Galea versus brain extracellular metabolites in mice with S. aureus craniotomy infection, day 3 (HILIC, positive mode)

In this mouse model of post-surgical craniotomy infection, a skull bone flap is coated with Staphylococcus aureus USA300 and put back, so a biofilm forms on the bone. Three days later the galea, the scalp layer over the flap, and the underlying brain were homogenized. Small molecules were then extracted in methanol from homogenate supernatants that had been cleared of cells.

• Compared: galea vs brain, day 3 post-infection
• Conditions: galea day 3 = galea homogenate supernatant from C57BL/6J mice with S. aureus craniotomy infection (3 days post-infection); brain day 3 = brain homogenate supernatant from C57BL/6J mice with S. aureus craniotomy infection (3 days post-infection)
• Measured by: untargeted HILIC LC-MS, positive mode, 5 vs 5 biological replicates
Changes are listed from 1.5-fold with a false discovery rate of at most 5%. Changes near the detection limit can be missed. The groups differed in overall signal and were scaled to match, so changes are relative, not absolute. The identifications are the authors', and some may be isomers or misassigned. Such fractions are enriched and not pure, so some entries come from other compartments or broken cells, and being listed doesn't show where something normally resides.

Of 116 compounds tested, 21 were higher and 37 lower in “galea day 3” than in “brain day 3”.

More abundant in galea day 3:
molecule	fold	same_direction_in
LPC 20:5	18x	5/5
PC O-16:0_18:2	17x	5/5
Acetylhistamine	16x	5/5
Alanylproline	15x	5/5
Leucylproline	15x	5/5
LPC O-18:0	11x	5/5
IMP	8.3x	5/5
CAR 16:0;OH	7.8x	5/5
UMP	7.2x	5/5
LPC	6.4x	5/5
Guanidinosuccinic acid	6x	5/5
Indoleacrylic acid	5.4x	5/5
Methionine sulfoxide	5.1x	5/5
Valine	4.8x	5/5
LPC 20:4	4.2x	5/5
Platelet-activating factor	3.6x	5/5
Cytosine	3x	5/5
Deanol	2.7x	5/5
LPE P-16:0	2.5x	5/5
Glycerol phosphate	2.2x	5/5
Dodecanedioic acid	2x	5/5

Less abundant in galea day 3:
molecule	fold	same_direction_in
Asn-Val	110x	5/5
3-Phenylpropionic acid	110x	5/5
8-Hydroxy-2'-deoxyguanosine	66x	5/5
Spaglumic acid	50x	5/5
Adenosine	47x	5/5
Homoanserine	38x	5/5
gamma-Butyrobetaine	24x	5/5
GDP-mannose	17x	5/5
Adenine	15x	5/5
Hypoxanthine	8.7x	5/5
GABA	5.7x	5/5
Bilirubin	4.8x	5/5
Histidine	4.4x	5/5
Kynuramine	4.1x	5/5
3-Phosphoglyceric acid	4x	5/5
Lysylleucine	4x	5/5
Asparaginyllysine	3.6x	5/5
Glycerophosphoinositol	3.6x	5/5
S-Adenosylhomocysteine	3.5x	5/5
N4-(beta-N-Acetylglucosaminyl)asparagine	2.9x	5/5
Glutarylcarnitine	2.9x	5/5
CAR 3:0	2.9x	5/5
Carnosine	2.8x	5/5
5-Methylthioribose	2.6x	5/5
N6-Methyllysine	2.6x	5/5
Aspartic acid	2.6x	5/5
myo-Inositol 1,2-cyclic phosphate	2.4x	5/5
Nicotinamide	2.4x	5/5
Dimethylarginine	2.2x	5/5
Phosphoenolpyruvic acid	2.2x	5/5
Glutamylserine	2x	5/5
Glutamic acid	1.8x	5/5
CAR 2:0	1.8x	5/5
CMP-N-acetylneuraminic acid	1.7x	5/5
N6,N6,N6-Trimethyllysine	1.6x	5/5
Lysylvaline	1.6x	5/5
Putrescine	1.5x	5/5

The brain side is rich in neural metabolites such as GABA, N-acetylaspartylglutamate (spaglumic acid) and homoanserine, and in adenosine, which builds up quickly from ATP breakdown in brain tissue. The infected galea has more lysophosphatidylcholines, ether-linked phosphatidylcholine and platelet-activating factor, lipids linked to inflammation and to immune cells recruited to the infection. The comparison is mainly between two different tissues.